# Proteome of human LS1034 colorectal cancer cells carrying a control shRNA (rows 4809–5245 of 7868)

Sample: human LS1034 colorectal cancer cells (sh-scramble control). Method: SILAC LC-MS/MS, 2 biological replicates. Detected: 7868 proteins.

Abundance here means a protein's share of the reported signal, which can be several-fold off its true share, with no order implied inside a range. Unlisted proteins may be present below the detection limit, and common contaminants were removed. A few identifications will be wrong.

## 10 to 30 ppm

| Gene | Name |
| --- | --- |
| ABCD1 | ATP-binding cassette sub-family D member 1 |
| ADCK1 | AarF domain-containing protein kinase 1 |
| AFG2A | ATPase family gene 2 protein homolog A |
| AGRN | Agrin |
| AKTIP | AKT-interacting protein |
| ALG11 | GDP-Man:Man(3)GlcNAc(2)-PP-Dol alpha-1,2-mannosyltransferase |
| ALG8 | Dolichyl pyrophosphate Glc1Man9GlcNAc2 alpha-1,3-glucosyltransferase |
| ALKBH5 | RNA demethylase ALKBH5 |
| AMDHD2 | N-acetylglucosamine-6-phosphate deacetylase |
| ANKIB1 | Ankyrin repeat and IBR domain-containing protein 1 |
| ANKMY2 | Ankyrin repeat and MYND domain-containing protein 2 |
| AP4B1 | AP-4 complex subunit beta-1 |
| AP5M1 | AP-5 complex subunit mu-1 |
| APPL1 | DCC-interacting protein 13-alpha |
| ARAF | Serine/threonine-protein kinase A-Raf |
| ARFGAP3 | ADP-ribosylation factor GTPase-activating protein 3 |
| ARHGAP21 | Rho GTPase-activating protein 21 |
| ARHGEF39 | Rho guanine nucleotide exchange factor 39 |
| ASAP1 | Arf-GAP with SH3 domain, ANK repeat and PH domain-containing protein 1 |
| ATG101 | Autophagy-related protein 101 |
| ATP11A | Phospholipid-transporting ATPase IH |
| ATXN3 | Ataxin-3 |
| AUH | Methylglutaconyl-CoA hydratase, mitochondrial |
| B3GALT6 | Beta-1,3-galactosyltransferase 6 |
| B3GAT3 | Galactosylgalactosylxylosylprotein 3-beta-glucuronosyltransferase 3 |
| BECN1 | Beclin-1 |
| BLTP3B | Bridge-like lipid transfer protein family member 3B |
| BSDC1 | BSD domain-containing protein 1 |
| C18orf32 | UPF0729 protein C18orf32 |
| C9orf78 | Splicing factor C9orf78 |
| CARD19 | Caspase recruitment domain-containing protein 19 |
| CCDC137 | Coiled-coil domain-containing protein 137 |
| CCND1 | G1/S-specific cyclin-D1 |
| CCP110 | Centriolar coiled-coil protein of 110 kDa |
| CD320 | CD320 antigen |
| CDK8 | Cyclin-dependent kinase 8 |
| CENPE | Centromere-associated protein E |
| CENPH | Centromere protein H |
| CEP44 | Centrosomal protein of 44 kDa |
| CETN2 | Centrin-2 |
| CGREF1 | Cell growth regulator with EF hand domain protein 1 |
| CHCHD6 | MICOS complex subunit MIC25 |
| CHM | Rab proteins geranylgeranyltransferase component A 1 |
| CLDND1 | Claudin domain-containing protein 1 |
| CLIC3 | Chloride intracellular channel protein 3 |
| CMTR2 | Cap-specific mRNA (nucleoside-2'-O-)-methyltransferase 2 |
| CNOT4 | CCR4-NOT transcription complex subunit 4 |
| COMMD7 | COMM domain-containing protein 7 |
| CRIP1 | Cysteine-rich protein 1 |
| CRYZL1 | Quinone oxidoreductase-like protein 1 |
| CSTF2T | Cleavage stimulation factor subunit 2 tau variant |
| CTDSPL2 | CTD small phosphatase-like protein 2 |
| CTU1 | Cytoplasmic tRNA 2-thiolation protein 1 |
| CUTC | Copper homeostasis protein cutC homolog |
| DCTN6 | Dynactin subunit 6 |
| DENND1A | DENN domain-containing protein 1A |
| DERL1 | Derlin-1 |
| DHRSX | Polyprenol dehydrogenase |
| DSN1 | Kinetochore-associated protein DSN1 homolog |
| EDEM3 | ER degradation-enhancing alpha-mannosidase-like protein 3 |
| EEF2KMT/FAM86B1/FAM86B2 | Protein-lysine N-methyltransferase EEF2KMT |
| EIF4E2 | Eukaryotic translation initiation factor 4E type 2 |
| EP300 | Histone acetyltransferase p300 |
| EPHB3 | Ephrin type-B receptor 3 |
| EPM2AIP1 | EPM2A-interacting protein 1 |
| ERCC1 | DNA excision repair protein ERCC-1 |
| ERCC3 | General transcription and DNA repair factor IIH helicase/translocase subunit XPB |
| ERVK3-1 | Endogenous retrovirus group K3 member 1 |
| EXOG | Nuclease EXOG, mitochondrial |
| EYA3 | Protein phosphatase EYA3 |
| F1MLW7 |  |
| FAIM | Fas apoptotic inhibitory molecule 1 |
| FBXO38 | F-box only protein 38 |
| FCSK | L-fucose kinase |
| FHIP1B | FHF complex subunit HOOK-interacting protein 1B |
| FNTB | Protein farnesyltransferase subunit beta |
| FOXJ2 | Forkhead box protein J2 |
| FRK | Tyrosine-protein kinase FRK |
| FRMD5 | FERM domain-containing protein 5 |
| FUT8 | Alpha-(1,6)-fucosyltransferase |
| GALNT10 | Polypeptide N-acetylgalactosaminyltransferase 10 |
| GATC | Glutamyl-tRNA(Gln) amidotransferase subunit C, mitochondrial |
| GET4 | Golgi to ER traffic protein 4 homolog |
| GRAMD2B | GRAM domain-containing protein 2B |
| GRN | Progranulin |
| GSE1 | Genetic suppressor element 1 |
| HAL | Histidine ammonia-lyase |
| HDHD2 | Haloacid dehalogenase-like hydrolase domain-containing protein 2 |
| HECTD4 | Probable E3 ubiquitin-protein ligase HECTD4 |
| HELZ | Probable helicase with zinc finger domain |
| HTRA2 | Serine protease HTRA2, mitochondrial |
| IKBKB | Inhibitor of nuclear factor kappa-B kinase subunit beta |
| INO80 | Chromatin-remodeling ATPase INO80 |
| IP6K1 | Inositol hexakisphosphate kinase 1 |
| IQSEC1 | IQ motif and SEC7 domain-containing protein 1 |
| ITSN1 | Intersectin-1 |
| JPH1 | Junctophilin-1 |
| JUND | Transcription factor JunD |
| KAT8 | Histone acetyltransferase KAT8 |
| KCT2 | Keratinocyte-associated transmembrane protein 2 |
| KGD4 | Alpha-ketoglutarate dehydrogenase component 4 |
| KHNYN | Protein KHNYN |
| KIDINS220 | Kinase D-interacting substrate of 220 kDa |
| KIFAP3 | Kinesin-associated protein 3 |
| KLC3 | Kinesin light chain 3 |
| KNSTRN | Small kinetochore-associated protein |
| LAMA5 | Laminin subunit alpha-5 |
| LDLRAP1 | Low density lipoprotein receptor adapter protein 1 |
| LENG8 | Leukocyte receptor cluster member 8 |
| LGALS7 | Galectin-7 |
| LGALS9/LGALS9B/LGALS9C | Galectin-9 |
| LIMK1 | LIM domain kinase 1 |
| LRP5 | Low-density lipoprotein receptor-related protein 5 |
| LRRC41 | Leucine-rich repeat-containing protein 41 |
| LRRC58 | Leucine-rich repeat-containing protein 58 |
| MACO1 | Macoilin |
| MACROH2A2 | Core histone macro-H2A.2 |
| MALSU1 | Mitochondrial assembly of ribosomal large subunit protein 1 |
| MAP4K4 | Mitogen-activated protein kinase kinase kinase kinase 4 |
| MAPKBP1 | Mitogen-activated protein kinase-binding protein 1 |
| MASTL | Serine/threonine-protein kinase greatwall |
| MAX | Protein max |
| MCFD2 | Multiple coagulation factor deficiency protein 2 |
| MCUR1 | Mitochondrial calcium uniporter regulator 1 |
| MED15 | Mediator of RNA polymerase II transcription subunit 15 |
| MED27 | Mediator of RNA polymerase II transcription subunit 27 |
| MED29 | Mediator of RNA polymerase II transcription subunit 29 |
| MED30 | Mediator of RNA polymerase II transcription subunit 30 |
| METTL15 | 12S rRNA N(4)-cytidine methyltransferase METTL15 |
| MGRN1 | E3 ubiquitin-protein ligase MGRN1 |
| MIS12 | Protein MIS12 homolog |
| MMP14 | Matrix metalloproteinase-14 |
| MRPS11 | Small ribosomal subunit protein uS11m |
| MT-ND4 | NADH-ubiquinone oxidoreductase chain 4 |
| MTFMT | Methionyl-tRNA formyltransferase, mitochondrial |
| MTMR14 | Phosphatidylinositol-3,5-bisphosphate 3-phosphatase MTMR14 |
| MTMR9 | Myotubularin-related protein 9 |
| MX2 | Interferon-induced GTP-binding protein Mx2 |
| NAA38 | N-alpha-acetyltransferase 38, NatC auxiliary subunit |
| NANP | N-acylneuraminate-9-phosphatase |
| NCALD | Neurocalcin-delta |
| NCAPH2 | Condensin-2 complex subunit H2 |
| NCS1 | Neuronal calcium sensor 1 |
| NDRG1 | Protein NDRG1 |
| NDRG2 | Protein NDRG2 |
| NFRKB | Nuclear factor related to kappa-B-binding protein |
| NGLY1 | Peptide-N(4)-(N-acetyl-beta-glucosaminyl)asparagine amidase |
| NHLRC3 | NHL repeat-containing protein 3 |
| NHSL3 | NHS-like protein 3 |
| NISCH | Nischarin |
| NKAP | NF-kappa-B-activating protein |
| NOM1 | Nucleolar MIF4G domain-containing protein 1 |
| NOSTRIN | Nostrin |
| NSL1 | Kinetochore-associated protein NSL1 homolog |
| NSMAF | Protein FAN |
| NSRP1 | Nuclear speckle splicing regulatory protein 1 |
| NSUN6 | tRNA (cytosine(72)-C(5))-methyltransferase NSUN6 |
| NUF2 | Kinetochore protein Nuf2 |
| ORMDL3 | ORM1-like protein 3 |
| OSBPL10 | Oxysterol-binding protein-related protein 10 |
| OSBPL1A | Oxysterol-binding protein-related protein 1 |
| OTUD7B | OTU domain-containing protein 7B |
| PAN3 | PAN2-PAN3 deadenylation complex subunit PAN3 |
| PANX1 | Pannexin-1 |
| PARL | Presenilin-associated rhomboid-like protein, mitochondrial |
| PCLAF | PCNA-associated factor |
| PFKFB3 | 6-phosphofructo-2-kinase/fructose-2,6-bisphosphatase 3 |
| PGPEP1 | Pyroglutamyl-peptidase 1 |
| PHRF1 | PHD and RING finger domain-containing protein 1 |
| PI4K2B | Phosphatidylinositol 4-kinase type 2-beta |
| PISD | Phosphatidylserine decarboxylase proenzyme, mitochondrial |
| PITHD1 | PITH domain-containing protein 1 |
| PLEKHO2 | Pleckstrin homology domain-containing family O member 2 |
| POLB | DNA polymerase beta |
| POLR1F | DNA-directed RNA polymerase I subunit RPA43 |
| POLR3D | DNA-directed RNA polymerase III subunit RPC4 |
| POLRMT | DNA-directed RNA polymerase, mitochondrial |
| PPIL2 | RING-type E3 ubiquitin-protein ligase PPIL2 |
| PPIP5K1 | Inositol hexakisphosphate and diphosphoinositol-pentakisphosphate kinase 1 |
| PPP1R12C | Protein phosphatase 1 regulatory subunit 12C |
| PRNP | Major prion protein |
| PRR15 | Proline-rich protein 15 |
| PRSS23 | Serine protease 23 |
| PRXL2A | Peroxiredoxin-like 2A |
| PWWP2B | PWWP domain-containing protein 2B |
| PXK | PX domain-containing protein kinase-like protein |
| PYCARD | Apoptosis-associated speck-like protein containing a CARD |
| RAB11FIP5 | Rab11 family-interacting protein 5 |
| RAB8B | Ras-related protein Rab-8B |
| RFX1 | MHC class II regulatory factor RFX1 |
| RHOB | Rho-related GTP-binding protein RhoB |
| RLBP1 | Retinaldehyde-binding protein 1 |
| RNF123 | E3 ubiquitin-protein ligase RNF123 |
| RNF170 | E3 ubiquitin-protein ligase RNF170 |
| RPF1 | Ribosome production factor 1 |
| RPUSD3 | Mitochondrial mRNA pseudouridine synthase RPUSD3 |
| RRM2B | Ribonucleoside-diphosphate reductase subunit M2 B |
| RSBN1 | Lysine-specific demethylase 9 |
| RSPRY1 | RING finger and SPRY domain-containing protein 1 |
| RTF2 | Replication termination factor 2 |
| RXRA | Retinoic acid receptor RXR-alpha |
| SCAMP4 | Secretory carrier-associated membrane protein 4 |
| SCYL3 | Protein-associating with the carboxyl-terminal domain of ezrin |
| SDR39U1 | Epimerase family protein SDR39U1 |
| SECISBP2 | Selenocysteine insertion sequence-binding protein 2 |
| SENP3 | Sentrin-specific protease 3 |
| SFXN2 | Sideroflexin-2 |
| SGPP1 | Sphingosine-1-phosphate phosphatase 1 |
| SH2D3A | SH2 domain-containing protein 3A |
| SH3BP4 | SH3 domain-binding protein 4 |
| SHROOM1 | Protein Shroom1 |
| SHROOM3 | Protein Shroom3 |
| SLAIN2 | SLAIN motif-containing protein 2 |
| SLBP | Histone RNA hairpin-binding protein |
| SLC1A4 | Neutral amino acid transporter A |
| SLC31A1 | High affinity copper uptake protein 1 |
| SLC35A3 | UDP-N-acetylglucosamine transporter |
| SLC39A11 | Zinc transporter ZIP11 |
| SLC39A6 | Zinc transporter ZIP6 |
| SLC7A8 | Large neutral amino acids transporter small subunit 2 |
| SMAD2 | Mothers against decapentaplegic homolog 2 |
| SMG5 | Nonsense-mediated mRNA decay factor SMG5 |
| SMPD2 | Sphingomyelin phosphodiesterase 2 |
| SNX33 | Sorting nexin-33 |
| SOS1 | Son of sevenless homolog 1 |
| SOX9 | Transcription factor SOX-9 |
| SP3 | Transcription factor Sp3 |
| SPTY2D1 | Protein SPT2 homolog |
| STEAP2 | Metalloreductase STEAP2 |
| STEEP1 | STING ER exit protein |
| STK3 | Serine/threonine-protein kinase 3 |
| SUCO | SUN domain-containing ossification factor |
| SUOX | Sulfite oxidase, mitochondrial |
| TAF1 | Transcription initiation factor TFIID subunit 1 |
| TAF10 | Transcription initiation factor TFIID subunit 10 |
| TAF6L | TAF6-like RNA polymerase II p300/CBP-associated factor-associated factor 65 kDa subunit 6L |
| TBC1D24 | TBC1 domain family member 24 |
| TBCC | Tubulin-specific chaperone C |
| TFB1M | Dimethyladenosine transferase 1, mitochondrial |
| TGS1 | Trimethylguanosine synthase |
| THOC7 | THO complex subunit 7 |
| TMED8 | Protein TMED8 |
| TMEM141 | Transmembrane protein 141 |
| TMEM161A | Transmembrane protein 161A |
| TONSL | Tonsoku-like protein |
| TOR2A | Torsin-2A |
| TPRKB | EKC/KEOPS complex subunit TPRKB |
| TRADD | Tumor necrosis factor receptor type 1-associated DEATH domain protein |
| TRAF6 | TNF receptor-associated factor 6 |
| TRAPPC10 | Trafficking protein particle complex subunit 10 |
| TRAPPC11 | Trafficking protein particle complex subunit 11 |
| TRAPPC9 | Trafficking protein particle complex subunit 9 |
| TRIM15 | E3 ubiquitin-protein ligase TRIM15 |
| TRIM24 | Transcription intermediary factor 1-alpha |
| TRIO | Triple functional domain protein |
| TSPYL1 | Testis-specific Y-encoded-like protein 1 |
| TSR3 | 18S rRNA aminocarboxypropyltransferase |
| TUBGCP5 | Gamma-tubulin complex component 5 |
| TULP3 | Tubby-related protein 3 |
| TXNL4A | Thioredoxin-like protein 4A |
| UBE2G1 | Ubiquitin-conjugating enzyme E2 G1 |
| UIMC1 | BRCA1-A complex subunit RAP80 |
| UQCC1 | Ubiquinol-cytochrome c reductase complex assembly factor 1 |
| URI1 | Unconventional prefoldin RPB5 interactor 1 |
| USP13 | Ubiquitin carboxyl-terminal hydrolase 13 |
| USP34 | Ubiquitin carboxyl-terminal hydrolase 34 |
| UXT | Protein UXT |
| VPS37A | Vacuolar protein sorting-associated protein 37A |
| VPS8 | Vacuolar protein sorting-associated protein 8 homolog |
| VRK3 | Serine/threonine-protein kinase VRK3 |
| WDR73 | Integrator complex assembly factor WDR73 |
| WIPF2 | WAS/WASL-interacting protein family member 2 |
| WNK2 | Serine/threonine-protein kinase WNK2 |
| YRDC | Threonylcarbamoyl-AMP synthase |
| ZC3HC1 | Zinc finger C3HC-type protein 1 |
| ZDBF2 | DBF4-type zinc finger-containing protein 2 |
| ZDHHC20 | Palmitoyltransferase ZDHHC20 |
| ZKSCAN1 | Zinc finger protein with KRAB and SCAN domains 1 |
| ZMAT2 | Zinc finger matrin-type protein 2 |
| ZNF574 | Zinc finger protein 574 |
| ZNF629 | Zinc finger protein 629 |

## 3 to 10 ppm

| Gene | Name |
| --- | --- |
| ABAT | 4-aminobutyrate aminotransferase, mitochondrial |
| ABCC3 | ATP-binding cassette sub-family C member 3 |
| ACP6 | Lysophosphatidic acid phosphatase type 6 |
| ACVR1B | Activin receptor type-1B |
| ACY3 | N-acyl-aromatic-L-amino acid amidohydrolase (carboxylate-forming) |
| ALPG | Alkaline phosphatase, germ cell type |
| AMOTL2 | Angiomotin-like protein 2 |
| AP4M1 | AP-4 complex subunit mu-1 |
| APOBEC3C | DNA dC->dU-editing enzyme APOBEC-3C |
| ARHGEF10 | Rho guanine nucleotide exchange factor 10 |
| ARHGEF18 | Rho guanine nucleotide exchange factor 18 |
| ARSA | Arylsulfatase A |
| ASCC1 | Activating signal cointegrator 1 complex subunit 1 |
| ASF1B | Histone chaperone ASF1B |
| ATG2B | Autophagy-related protein 2 homolog B |
| ATP13A3 | Polyamine-transporting ATPase 13A3 |
| B3GALT5 | Beta-1,3-galactosyltransferase 5 |
| BLOC1S4 | Biogenesis of lysosome-related organelles complex 1 subunit 4 |
| CCDC32 | Coiled-coil domain-containing protein 32 |
| CCDC85C | Coiled-coil domain-containing protein 85C |
| CCNDBP1 | Cyclin-D1-binding protein 1 |
| CDYL | Chromodomain Y-like protein |
| CLDN1 | Claudin-1 |
| COQ5 | 2-methoxy-6-polyprenyl-1,4-benzoquinol methylase, mitochondrial |
| COX11 | Cytochrome c oxidase assembly protein COX11, mitochondrial |
| CRACR2A | EF-hand calcium-binding domain-containing protein 4B |
| CREG1 | Protein CREG1 |
| CRYBG3 | Very large A-kinase anchor protein |
| CTBS | Di-N-acetylchitobiase |
| CUEDC2 | CUE domain-containing protein 2 |
| DDB2 | DNA damage-binding protein 2 |
| DDI2 | Protein DDI1 homolog 2 |
| DGAT1 | Diacylglycerol O-acyltransferase 1 |
| DLG5 | Disks large homolog 5 |
| DNAJC25 | DnaJ homolog subfamily C member 25 |
| DNTTIP1 | Deoxynucleotidyltransferase terminal-interacting protein 1 |
| ESRRA | Steroid hormone receptor ERR1 |
| FANCG | Fanconi anemia group G protein |
| FCGRT | IgG receptor FcRn large subunit p51 |
| FIG4 | Polyphosphoinositide phosphatase |
| G6PC3 | Glucose-6-phosphatase 3 |
| GATAD2B | Transcriptional repressor p66-beta |
| GGT7 | Glutathione hydrolase 7 |
| GNPTAB | N-acetylglucosamine-1-phosphotransferase subunits alpha/beta |
| GPATCH1 | G patch domain-containing protein 1 |
| GTF2E1 | General transcription factor IIE subunit 1 |
| GTF2H2C/GTF2H2 | General transcription factor IIH subunit 2-like protein |
| HIGD2A | HIG1 domain family member 2A, mitochondrial |
| HLTF | Helicase-like transcription factor |
| HMGCS2 | Hydroxymethylglutaryl-CoA synthase, mitochondrial |
| HSPA13 | Heat shock 70 kDa protein 13 |
| ICAM1 | Intercellular adhesion molecule 1 |
| ICAM2 | Intercellular adhesion molecule 2 |
| IRF2BPL | Probable E3 ubiquitin-protein ligase IRF2BPL |
| ITGA1 | Integrin alpha-1 |
| ITM2B | Integral membrane protein 2B |
| JMJD1C | Probable JmjC domain-containing histone demethylation protein 2C |
| KALRN | Kalirin |
| KDM3A | Lysine-specific demethylase 3A |
| LAMB2 | Laminin subunit beta-2 |
| LATS1 | Serine/threonine-protein kinase LATS1 |
| LCOR | Ligand-dependent corepressor |
| LENG9 | Leukocyte receptor cluster member 9 |
| LNX1 | E3 ubiquitin-protein ligase LNX |
| LRRC20 | Leucine-rich repeat-containing protein 20 |
| LSM1 | U6 snRNA-associated Sm-like protein LSm1 |
| MAN1A1 | Mannosyl-oligosaccharide 1,2-alpha-mannosidase IA |
| MAP2K7 | Dual specificity mitogen-activated protein kinase kinase 7 |
| MAP4K3 | Mitogen-activated protein kinase kinase kinase kinase 3 |
| MED20 | Mediator of RNA polymerase II transcription subunit 20 |
| Mgu | Uroporphyrinogen-III synthase |
| MICALL1 | MICAL-like protein 1 |
| MMAB | Corrinoid adenosyltransferase MMAB |
| MON1B | Vacuolar fusion protein MON1 homolog B |
| MPHOSPH6 | M-phase phosphoprotein 6 |
| MRFAP1 | MORF4 family-associated protein 1 |
| MRPS18C | Small ribosomal subunit protein bS18m |
| MT-ATP8 | ATP synthase F(0) complex subunit 8 |
| MTRR | Methionine synthase reductase |
| NAA40 | N-alpha-acetyltransferase 40 |
| NDFIP1 | NEDD4 family-interacting protein 1 |
| NFYB | Nuclear transcription factor Y subunit beta |
| NHEJ1 | Non-homologous end-joining factor 1 |
| NME3 | Nucleoside diphosphate kinase 3 |
| NOL12 | Nucleolar protein 12 |
| NPRL3 | GATOR1 complex protein NPRL3 |
| NRM | Nurim |
| NSMCE2 | E3 SUMO-protein ligase NSE2 |
| PDZD11 | PDZ domain-containing protein 11 |
| PECR | Peroxisomal trans-2-enoyl-CoA reductase |
| PGM5 | Phosphoglucomutase-like protein 5 |
| PHC3 | Polyhomeotic-like protein 3 |
| PHF10 | PHD finger protein 10 |
| PHKA1 | Phosphorylase b kinase regulatory subunit alpha, skeletal muscle isoform |
| PIBF1 | Progesterone-induced-blocking factor 1 |
| PIK3AP1 | Phosphoinositide 3-kinase adapter protein 1 |
| PIP4P1 | Type 1 phosphatidylinositol 4,5-bisphosphate 4-phosphatase |
| POLR2D | DNA-directed RNA polymerase II subunit RPB4 |
| PPM1F | Protein phosphatase 1F |
| PPP1R3D | Protein phosphatase 1 regulatory subunit 3D |
| PRCC | Proline-rich protein PRCC |
| PTPN2 | Tyrosine-protein phosphatase non-receptor type 2 |
| RANGRF | Ran guanine nucleotide release factor |
| RASAL2 | Ras GTPase-activating protein nGAP |
| RBM45 | RNA-binding protein 45 |
| REEP3 | Receptor expression-enhancing protein 3 |
| RHBDD2 | Rhomboid domain-containing protein 2 |
| RPAP2 | Putative RNA polymerase II subunit B1 CTD phosphatase RPAP2 |
| RPP25 | Ribonuclease P protein subunit p25 |
| RPS4Y1 | Small ribosomal subunit protein eS4, Y isoform 1 |
| RPS6KB1 | Ribosomal protein S6 kinase beta-1 |
| RPUSD4 | Pseudouridylate synthase RPUSD4, mitochondrial |
| RUFY3 | Protein RUFY3 |
| SCAMP1 | Secretory carrier-associated membrane protein 1 |
| SCO2 | Protein SCO2 homolog, mitochondrial |
| SEMA4B | Semaphorin-4B |
| SH3YL1 | SH3 domain-containing YSC84-like protein 1 |
| SIK3 | Serine/threonine-protein kinase SIK3 |
| SKA3 | Spindle and kinetochore-associated protein 3 |
| SLC20A2 | Sodium-dependent phosphate transporter 2 |
| SLC30A7 | Zinc transporter 7 |
| SMIM12 | Small integral membrane protein 12 |
| SNAPIN | SNARE-associated protein Snapin |
| SNRPE | Small nuclear ribonucleoprotein E |
| SNX19 | Sorting nexin-19 |
| SP140L | Nuclear body protein SP140-like protein |
| SPICE1 | Spindle and centriole-associated protein 1 |
| SRGAP1 | SLIT-ROBO Rho GTPase-activating protein 1 |
| SVIP | Small VCP/p97-interacting protein |
| TBC1D20 | TBC1 domain family member 20 |
| TBC1D4 | TBC1 domain family member 4 |
| TEFM | Transcription elongation factor, mitochondrial |
| TLK2 | Serine/threonine-protein kinase tousled-like 2 |
| TMEM167A | Protein kish-A |
| TMEM181 | Transmembrane protein 181 |
| TMEM59 | Transmembrane protein 59 |
| TNRC6B | Trinucleotide repeat-containing gene 6B protein |
| TOM1 | Target of Myb1 membrane trafficking protein |
| TRMT10A | tRNA methyltransferase 10 homolog A |
| TRPM4 | Transient receptor potential cation channel subfamily M member 4 |
| TRPT1 | tRNA 2'-phosphotransferase 1 |
| TSEN15 | tRNA-splicing endonuclease subunit Sen15 |
| TTMP | TPA-induced transmembrane protein |
| UCKL1 | Uridine-cytidine kinase-like 1 |
| UGT1A6 | UDP-glucuronosyltransferase 1A6 |
| UNK | RING finger protein unkempt homolog |
| USP32 | Ubiquitin carboxyl-terminal hydrolase 32 |
| VPS72 | Vacuolar protein sorting-associated protein 72 homolog |
| WDR24 | GATOR2 complex protein WDR24 |
| WDR37 | WD repeat-containing protein 37 |
| WDR7 | WD repeat-containing protein 7 |
| WEE1 | Wee1-like protein kinase |
| WIPI2 | WD repeat domain phosphoinositide-interacting protein 2 |
| WLS | Protein wntless homolog |
| ZNF654 | Zinc finger protein 654 |
| ZWINT | Outer kinetochore KNL1 complex subunit ZWINT |